## SPAC637.03 Uncharacterized protein C637.03 in Schizosaccharomyces pombe [O94440]

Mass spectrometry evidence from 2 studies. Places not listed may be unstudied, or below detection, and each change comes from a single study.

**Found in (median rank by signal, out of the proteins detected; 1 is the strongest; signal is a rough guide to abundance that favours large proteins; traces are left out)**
cultured cells	#2500 of 3600 (1 study)

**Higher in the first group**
Schizosaccharomyces pombe whole-cell lysates; phosphate-free medium for 4 h vs before starvation: 2.8x
Schizosaccharomyces pombe whole-cell lysates; phosphate-free medium for 8 h vs before starvation: 5.7x
Schizosaccharomyces pombe whole-cell lysates; phosphate-free medium for 12 h vs before starvation: 6.9x
Schizosaccharomyces pombe whole-cell lysates; phosphate-free medium for 24 h vs before starvation: 7.8x